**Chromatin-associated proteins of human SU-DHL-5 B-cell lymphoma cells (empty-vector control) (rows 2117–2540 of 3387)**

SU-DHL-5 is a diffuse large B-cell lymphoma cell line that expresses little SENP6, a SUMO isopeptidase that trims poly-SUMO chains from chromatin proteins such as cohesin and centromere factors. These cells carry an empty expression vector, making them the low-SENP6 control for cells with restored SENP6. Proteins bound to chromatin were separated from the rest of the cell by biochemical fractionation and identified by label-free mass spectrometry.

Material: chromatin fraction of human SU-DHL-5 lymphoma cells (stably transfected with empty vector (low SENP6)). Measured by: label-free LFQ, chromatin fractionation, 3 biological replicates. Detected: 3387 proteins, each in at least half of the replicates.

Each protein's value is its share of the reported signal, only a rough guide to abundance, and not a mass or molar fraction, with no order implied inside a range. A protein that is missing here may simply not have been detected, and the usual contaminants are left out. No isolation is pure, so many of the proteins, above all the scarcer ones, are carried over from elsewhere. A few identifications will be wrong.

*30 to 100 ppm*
• AAMP | annotated in: cell membrane and cytoplasm
• AAR2
• ABCB7 | annotated in: mitochondrion
• ABCF2
• ABI1 | annotated in: cytoplasm and nucleus
• ACADVL | annotated in: mitochondrion
• ACSL3 | annotated in: mitochondrion and peroxisome
• ACYP1
• ADA | annotated in: cell membrane and cell junction
• ADISSP | annotated in: secreted
• AGK | annotated in: mitochondrion
• AIM2 | annotated in: cytoplasm and inflammasome
• AK3 | annotated in: mitochondrion
• ALDH16A1
• ALDH5A1 | annotated in: mitochondrion
• ALDH9A1 | annotated in: cytoplasm and cytosol
• ALG5 | annotated in: endoplasmic reticulum
• ANAPC1
• ANKRD13A | annotated in: cell membrane and late endosome
• AP1B1 | annotated in: Golgi and cytoplasmic vesicle
• AP1G1 | annotated in: Golgi and cytoplasmic vesicle
• AP1M1 | annotated in: Golgi and cytoplasmic vesicle
• AP2M1 | annotated in: cell membrane and membrane
• AP3B1 | annotated in: cytoplasmic vesicle and clathrin-coated vesicle membrane
• AP3M1 | annotated in: Golgi and cytoplasmic vesicle membrane
• AP3S1 | annotated in: Golgi and cytoplasmic vesicle membrane
• ARF6 | annotated in: cytoplasm and cytosol
• ARFGAP2 | annotated in: cytoplasm and Golgi
• ARHGEF2 | annotated in: cytoplasm and cytoskeleton
• ARHGEF3 | annotated in: cytoplasm
• ARIH1 | annotated in: cytoplasm and nucleus
• ARL1 | annotated in: Golgi and membrane
• ARMC1 | annotated in: cytoplasm and mitochondrion
• ASF1A | annotated in: nucleus and chromosome
• ATG3 | annotated in: cytoplasm
• ATP1A1 | annotated in: cell membrane and basolateral cell membrane
• ATP6V1C1 | annotated in: cytoplasmic vesicle and secretory vesicle
• AVIL | annotated in: cytoplasm and cytoskeleton
• BAG1 | annotated in: nucleus and cytoplasm
• BASP1 | annotated in: cell membrane and cell projection
• BAZ2A | annotated in: nucleus and nucleolus
• BCAP31 | annotated in: endoplasmic reticulum
• BCL7A
• BRCC3 | annotated in: nucleus and cytoplasm
• BRD3 | annotated in: nucleus and chromosome
• BRD7 | annotated in: nucleus and chromosome
• C19orf47
• CAB39L
• CAPNS1 | annotated in: cytoplasm and cell membrane
• CAPRIN1 | annotated in: cytoplasm and cytoplasmic ribonucleoprotein granule
• CARS1 | annotated in: cytoplasm
• CARS2 | annotated in: mitochondrion
• CCDC6 | annotated in: cytoplasm and cytoskeleton
• CCNH | annotated in: nucleus
• CD2AP | annotated in: cytoplasm and cytoskeleton
• CD70 | annotated in: cell membrane
• CD79B | annotated in: cell membrane
• CDC23
• CDC27 | annotated in: nucleus and cytoplasm
• CDCA8 | annotated in: nucleus and nucleolus
• CDK14 | annotated in: cell membrane and cytoplasm
• CENPU | annotated in: cytoplasm and nucleus
• CEP170 | annotated in: cytoplasm and cytoskeleton
• CHMP2B | annotated in: cytoplasm and cytosol
• CHMP5 | annotated in: cytoplasm and cytosol
• CHMP7 | annotated in: cytoplasm and nucleus
• CHORDC1
• CISD1 | annotated in: mitochondrion
• CLASRP | annotated in: nucleus
• CLPP | annotated in: mitochondrion
• CLPTM1L | annotated in: endoplasmic reticulum
• CNOT9 | annotated in: nucleus and cytoplasm
• COMMD4 | annotated in: cytoplasm and nucleus
• COMMD8 | annotated in: cytoplasm and nucleus
• COPS7A | annotated in: cytoplasm and nucleus
• CORO7 | annotated in: Golgi and cytoplasmic vesicle
• COX6C | annotated in: mitochondrion
• CPSF4 | annotated in: nucleus
• CREB1 | annotated in: nucleus
• CSDE1 | annotated in: cytoplasm and stress granule
• CSNK1A1 | annotated in: cytoplasm and cytoskeleton
• CSNK1D | annotated in: cytoplasm and nucleus
• CUL2 | annotated in: nucleus
• CUL4A
• CYBC1 | annotated in: endoplasmic reticulum
• DCTN1 | annotated in: cytoplasm and cytoskeleton
• DCXR | annotated in: membrane
• DDI2 | annotated in: cytoplasm and cytosol
• DDRGK1 | annotated in: endoplasmic reticulum
• DDT/DDTL | annotated in: cytoplasm
• DDX11 | annotated in: nucleus and nucleolus
• DDX11L8 | annotated in: nucleus and nucleolus
• DDX59 | annotated in: cytoplasm and nucleus
• DERPC | annotated in: nucleus
• DHCR7 | annotated in: endoplasmic reticulum
• DHRS7 | annotated in: endoplasmic reticulum
• DMAP1 | annotated in: nucleus and cytoplasm
• DNAJB12 | annotated in: endoplasmic reticulum and nucleus
• DNAJB2 | annotated in: cytoplasm and nucleus
• DNPEP | annotated in: cytoplasm
• DOCK2 | annotated in: endomembrane system and cytoplasm
• DRG1 | annotated in: nucleus and cytoplasm
• DTX3L | annotated in: cytoplasm and nucleus
• DUSP12 | annotated in: nucleus and cytoplasm
• DYNC1LI1 | annotated in: cytoplasm and chromosome
• EAF2 | annotated in: nucleus
• EDC4 | annotated in: cytoplasm and p-body
• EFHD2 | annotated in: membrane raft
• EHMT1 | annotated in: nucleus and chromosome
• EIF2AK2 | annotated in: cytoplasm and nucleus
• EIF2B2 | annotated in: cytoplasm and cytosol
• EMC7 | annotated in: endoplasmic reticulum
• EMC8 | annotated in: endoplasmic reticulum
• ENOPH1 | annotated in: cytoplasm and nucleus
• EP300 | annotated in: cytoplasm and nucleus
• EP400 | annotated in: nucleus
• EPS15 | annotated in: cytoplasm and cell membrane
• ERAP1 | annotated in: endoplasmic reticulum
• ERCC3 | annotated in: nucleus
• ERCC5 | annotated in: nucleus and chromosome
• ERGIC2 | annotated in: endoplasmic reticulum and Golgi
• ETV6 | annotated in: nucleus
• FAM32A | annotated in: nucleus
• FAM98A
• FAR1 | annotated in: peroxisome
• FBXL18
• FBXO22 | annotated in: cytoplasm and nucleus
• FERMT3 | annotated in: cell projection and podosome
• FIS1 | annotated in: mitochondrion and peroxisome
• FKBP2 | annotated in: endoplasmic reticulum
• FLNA | annotated in: cytoplasm and cell cortex
• FLOT1 | annotated in: cell membrane and endosome
• FLYWCH2
• FN1 | annotated in: secreted and extracellular space
• FNBP4
• FRA10AC1 | annotated in: nucleus
• FSAF1 | annotated in: chromosome and nucleus
• FTO | annotated in: nucleus and cytoplasm
• GABPB1 | annotated in: nucleus
• GEMIN4 | annotated in: cytoplasm and nucleus
• GEMIN5 | annotated in: nucleus and nucleoplasm
• GID8 | annotated in: cytoplasm and nucleus
• GINS1 | annotated in: nucleus and chromosome
• GLE1 | annotated in: nucleus and cytoplasm
• GLRX | annotated in: cytoplasm
• GNAS | annotated in: cell membrane and apical cell membrane
• GOLGA2 | annotated in: Golgi and endoplasmic reticulum
• GON4L/YY1AP1 | annotated in: nucleus
• GORASP2 | annotated in: Golgi and endoplasmic reticulum
• GOSR1 | annotated in: Golgi
• GPATCH8
• GSTK1 | annotated in: peroxisome
• GTF2H4 | annotated in: nucleus
• GTPBP1 | annotated in: cytoplasm
• HADHA | annotated in: mitochondrion
• HDAC2 | annotated in: nucleus and cytoplasm
• HMGXB4 | annotated in: nucleus
• HSF1 | annotated in: nucleus and cytoplasm
• HSPA14 | annotated in: cytoplasm and cytosol
• IDH1 | annotated in: cytoplasm and cytosol
• IGBP1 | annotated in: cytoplasm
• ILK | annotated in: cell junction and focal adhesion
• INCENP | annotated in: nucleus and chromosome
• INTS12 | annotated in: nucleus
• INTS2 | annotated in: nucleus and cytoplasm
• INTS4 | annotated in: nucleus and cytoplasm
• INTS5 | annotated in: nucleus and cytoplasm
• INTS6 | annotated in: nucleus and chromosome
• INTS7 | annotated in: nucleus and chromosome
• ISG20L2 | annotated in: nucleus and nucleolus
• ISOC2 | annotated in: cytoplasm and nucleus
• JAGN1 | annotated in: endoplasmic reticulum
• JMJD6 | annotated in: nucleus and nucleoplasm
• JUNB | annotated in: nucleus
• JUND | annotated in: nucleus
• KAT7 | annotated in: nucleus and chromosome
• KAT8 | annotated in: nucleus and chromosome
• KDM5A | annotated in: nucleus and nucleolus
• KIAA2013 | annotated in: membrane
• KIF22 | annotated in: nucleus and cytoplasm
• KLF16 | annotated in: nucleus
• KNL1 | annotated in: nucleus and chromosome
• KNOP1 | annotated in: nucleus and nucleolus
• KRAS/HRAS/NRAS | annotated in: cell membrane and endomembrane system
• LAGE3 | annotated in: cytoplasm and nucleus
• LANCL2 | annotated in: nucleus and cytoplasm
• LARP1 | annotated in: cytoplasm and cytoplasmic granule
• LDB1 | annotated in: nucleus
• LMNA | annotated in: nucleus and nucleoplasm
• LNPEP | annotated in: cell membrane and secreted
• LPCAT3 | annotated in: endoplasmic reticulum
• LPP | annotated in: nucleus and cytoplasm
• LSM12 | annotated in: cytoplasm
• LSM14A | annotated in: cytoplasm and p-body
• LYN | annotated in: cell membrane and nucleus
• MAP2K2 | annotated in: cytoplasm and membrane
• MAP2K4 | annotated in: cytoplasm and nucleus
• MAPK14 | annotated in: cytoplasm and nucleus
• MBD1 | annotated in: nucleus and chromosome
• MCAT | annotated in: mitochondrion
• MCM3AP | annotated in: nucleus and nuclear pore complex
• MED20 | annotated in: nucleus
• MED25 | annotated in: nucleus
• MED27 | annotated in: nucleus
• MED28 | annotated in: nucleus and cytoplasm
• MED6 | annotated in: nucleus
• MESD | annotated in: endoplasmic reticulum
• METTL26
• MGA | annotated in: nucleus
• MIX23
• MORF4L2 | annotated in: nucleus
• MPLKIP | annotated in: nucleus and cytoplasm
• MRPL12 | annotated in: mitochondrion
• MRPS31 | annotated in: mitochondrion
• MSI2 | annotated in: cytoplasm
• MTHFD2 | annotated in: mitochondrion
• MUS81 | annotated in: nucleus and nucleolus
• NAA10 | annotated in: cytoplasm and nucleus
• NAE1 | annotated in: cell membrane
• NAPG | annotated in: membrane and Golgi
• NCOA3 | annotated in: cytoplasm and nucleus
• NDUFB5 | annotated in: mitochondrion
• NDUFS3 | annotated in: mitochondrion
• NEK6 | annotated in: cytoplasm and nucleus
• NEK9 | annotated in: cytoplasm and nucleus
• NEPRO | annotated in: nucleus and nucleolus
• NFKB1 | annotated in: cytoplasm and nucleus
• NFYC | annotated in: nucleus
• NME7 | annotated in: cytoplasm and cytoskeleton
• NMT1 | annotated in: cytoplasm and cytosol
• NOL8 | annotated in: nucleus and nucleolus
• NSA2 | annotated in: nucleus and nucleolus
• NSD2 | annotated in: nucleus and chromosome
• NSMCE4A | annotated in: nucleus and chromosome
• NSRP1 | annotated in: nucleus
• NTHL1 | annotated in: nucleus and mitochondrion
• NUBP2 | annotated in: nucleus and cytoplasm
• NUCB2 | annotated in: Golgi and membrane
• NUDCD3
• NUP42 | annotated in: nucleus and nuclear pore complex
• NUTF2 | annotated in: cytoplasm and cytosol
• OGA | annotated in: nucleus and cytoplasm
• ORC5 | annotated in: nucleus and chromosome
• OS9 | annotated in: endoplasmic reticulum
• OSBPL3 | annotated in: endoplasmic reticulum and cytoplasm
• PAAF1
• PARP9 | annotated in: cytoplasm and cytosol
• PAXX | annotated in: nucleus and chromosome
• PCIF1 | annotated in: nucleus
• PDLIM7 | annotated in: cytoplasm and cytoskeleton
• PDXP | annotated in: cytoplasm and cytosol
• PELO | annotated in: cytoplasm
• PFDN1
• PFDN5 | annotated in: nucleus and cytoplasm
• PFKFB4
• PGPEP1 | annotated in: cytoplasm
• PGRMC1 | annotated in: microsome membrane and smooth endoplasmic reticulum membrane
• PHF14 | annotated in: nucleus and chromosome
• PHF21A | annotated in: nucleus
• PHRF1
• PIAS1 | annotated in: nucleus and pml body
• PICALM | annotated in: cell membrane and membrane
• PIK3AP1 | annotated in: cytoplasm and cell membrane
• PIK3C2A | annotated in: cell membrane and cytoplasmic vesicle
• PIP4K2A | annotated in: cell membrane and nucleus
• PITHD1 | annotated in: cytoplasm
• PITPNA | annotated in: cytoplasm and nucleus
• PLGRKT | annotated in: cell membrane
• PMM2 | annotated in: cytoplasm
• POFUT1 | annotated in: endoplasmic reticulum
• POLB | annotated in: nucleus and cytoplasm
• POLR1B | annotated in: nucleus and nucleolus
• POLR1F | annotated in: nucleus and nucleolus
• POLR2D | annotated in: nucleus
• POLR2J/POLR2J2/POLR2J3 | annotated in: nucleus
• POLR3B | annotated in: nucleus and cytoplasm
• POLR3E | annotated in: nucleus
• PPID | annotated in: cytoplasm and nucleus
• PPIF | annotated in: mitochondrion
• PPIL2 | annotated in: nucleus
• PPP1R18 | annotated in: cytoplasm and cytoskeleton
• PPP2R1B
• PPP6R3 | annotated in: cytoplasm and nucleus
• PRC1 | annotated in: nucleus and cytoplasm
• PRKAR1A | annotated in: cell membrane
• PRKCD | annotated in: cytoplasm and perinuclear region
• PRKRA | annotated in: cytoplasm and perinuclear region
• PRKRIP1 | annotated in: nucleus and nucleolus
• PSMB10 | annotated in: cytoplasm and nucleus
• PSMD10 | annotated in: cytoplasm and nucleus
• PSMG2 | annotated in: nucleus
• PTBP2 | annotated in: nucleus
• PTDSS1 | annotated in: endoplasmic reticulum
• PTPN11 | annotated in: cytoplasm and nucleus
• PTPN2 | annotated in: endoplasmic reticulum and nucleus
• PTPRJ | annotated in: cell membrane and cell projection
• PTRHD1
• PUS1 | annotated in: mitochondrion and nucleus
• PXK | annotated in: cytoplasm and cell membrane
• PYCARD | annotated in: cytoplasm and inflammasome
• PYCR2 | annotated in: cytoplasm and mitochondrion
• PYCR3 | annotated in: cytoplasm
• QPCTL | annotated in: Golgi
• RAB30 | annotated in: membrane and Golgi
• RAB3GAP2 | annotated in: cytoplasm and endoplasmic reticulum
• RABGAP1L | annotated in: cytoplasmic vesicle and early endosome
• RAD17 | annotated in: nucleus and chromosome
• RANBP10 | annotated in: cytoplasm and cytosol
• RAP1GDS1 | annotated in: cytoplasm and cytosol
• RBBP5 | annotated in: nucleus
• RBM19 | annotated in: nucleus and nucleolus
• RBM45 | annotated in: cytoplasm and nucleus
• RBM5 | annotated in: nucleus
• RBM6 | annotated in: nucleus
• RELA | annotated in: nucleus and cytoplasm
• RHOT2 | annotated in: mitochondrion
• RLF | annotated in: nucleus
• RNASEH2A | annotated in: nucleus
• RNASEH2B | annotated in: nucleus
• ROCK1 | annotated in: cytoplasm and cytoskeleton
• RPS21 | annotated in: cytoplasm and cytosol
• RRM2B | annotated in: cytoplasm and nucleus
• RSRC1 | annotated in: nucleus and cytoplasm
• RUNX1 | annotated in: nucleus
• SCAF1 | annotated in: nucleus
• SCAMP2 | annotated in: Golgi and recycling endosome membrane
• SCLY | annotated in: cytoplasm and cytosol
• SCO1 | annotated in: mitochondrion
• SCO2 | annotated in: mitochondrion
• SDF2L1 | annotated in: endoplasmic reticulum
• SEC63 | annotated in: endoplasmic reticulum
• SEL1L | annotated in: endoplasmic reticulum
• SENP1 | annotated in: nucleus and cytoplasm
• SH3BGRL | annotated in: cytoplasm and cytosol
• SH3BGRL3 | annotated in: cytoplasm and cytosol
• SH3GLB2 | annotated in: cytoplasm
• SLBP | annotated in: cytoplasm and nucleus
• SLC25A19 | annotated in: mitochondrion
• SLU7 | annotated in: nucleus and cytoplasm
• SLX9 | annotated in: nucleus and nucleolus
• SMARCD1 | annotated in: nucleus
• SMC6 | annotated in: nucleus and chromosome
• SMN1 | annotated in: nucleus and gem
• SOX5/SOX6 | annotated in: nucleus
• SP1 | annotated in: nucleus and cytoplasm
• SQLE | annotated in: microsome membrane and endoplasmic reticulum
• SRA1 | annotated in: nucleus and cytoplasm
• SRCAP | annotated in: nucleus
• SRFBP1 | annotated in: cytoplasm and perinuclear region
• SRP72 | annotated in: cytoplasm and endoplasmic reticulum
• SS18 | annotated in: nucleus
• STAG1 | annotated in: nucleus and chromosome
• STAT1 | annotated in: cytoplasm and nucleus
• STIM1 | annotated in: cell membrane and endoplasmic reticulum
• STK38 | annotated in: nucleus and cytoplasm
• STK38L | annotated in: cytoplasm and cytoskeleton
• STK4 | annotated in: cytoplasm and nucleus
• STUB1 | annotated in: cytoplasm and nucleus
• STX5 | annotated in: endoplasmic reticulum and Golgi
• SUDS3 | annotated in: nucleus
• SUMF2 | annotated in: endoplasmic reticulum
• SUPV3L1 | annotated in: nucleus and mitochondrion
• SYAP1 | annotated in: cytoplasm and perinuclear region
• TAF5 | annotated in: nucleus
• TAF8 | annotated in: nucleus and cytoplasm
• TAF9 | annotated in: nucleus
• TAP1 | annotated in: endoplasmic reticulum
• TASOR | annotated in: nucleus and chromosome
• TASOR2
• TBCD | annotated in: cell junction and tight junction
• TFDP1 | annotated in: nucleus and cytoplasm
• THAP11 | annotated in: nucleus and cytoplasm
• THG1L | annotated in: cytoplasm and mitochondrion
• TMCO1 | annotated in: endoplasmic reticulum and Golgi
• TMEM11 | annotated in: mitochondrion
• TMEM214 | annotated in: endoplasmic reticulum
• TMEM38B | annotated in: endoplasmic reticulum
• TMEM97 | annotated in: rough endoplasmic reticulum membrane and nucleus
• TNPO2 | annotated in: cytoplasm and nucleus
• TOMM5 | annotated in: mitochondrion
• TOPBP1 | annotated in: nucleus and chromosome
• TPM4 | annotated in: cytoplasm and cytoskeleton
• TPRKB | annotated in: cytoplasm and cytosol
• TRIM25 | annotated in: cytoplasm and stress granule
• TRMT1 | annotated in: mitochondrion and nucleus
• TRMT10A | annotated in: nucleus and nucleolus
• TRMT2A | annotated in: cytoplasm and cytosol
• TRMT5 | annotated in: mitochondrion and nucleus
• TSN | annotated in: cytoplasm and nucleus
• TSNAX | annotated in: cytoplasm and perinuclear region
• TSSC4 | annotated in: nucleus and cytoplasm
• TUT1 | annotated in: nucleus and nucleolus
• TXLNG | annotated in: nucleus and cytoplasm
• UAP1 | annotated in: cytoplasm and cytosol
• UBA3
• UBE4A | annotated in: cytoplasm
• UBFD1
• UBXN4 | annotated in: endoplasmic reticulum and nucleus
• UCHL3 | annotated in: cytoplasm
• UIMC1 | annotated in: nucleus
• URB2 | annotated in: nucleus and nucleolus
• USF1 | annotated in: nucleus
• USP13 | annotated in: cytoplasm
• UTP23 | annotated in: nucleus and nucleolus
• VCPIP1 | annotated in: nucleus and cytoplasm
• VPS26A | annotated in: cytoplasm and endosome membrane
• VPS72 | annotated in: nucleus
• XPA | annotated in: nucleus
• XRN1 | annotated in: cytoplasm
• YEATS4 | annotated in: nucleus
• YTHDF2 | annotated in: cytoplasm and cytosol
• ZC3H13 | annotated in: nucleus and nucleoplasm
• ZFC3H1 | annotated in: nucleus
• ZMAT2 | annotated in: nucleus
• ZMYM3 | annotated in: nucleus
• ZMYND8 | annotated in: nucleus and chromosome
• ZNF106 | annotated in: nucleus and nucleolus
• ZNF146 | annotated in: nucleus
• ZNF148 | annotated in: nucleus
• ZNF28/ZNF765/ZNF888/… | annotated in: nucleus
• ZNF280C | annotated in: nucleus
• ZNF296 | annotated in: nucleus
• ZNF318 | annotated in: nucleus
• ZNF516 | annotated in: nucleus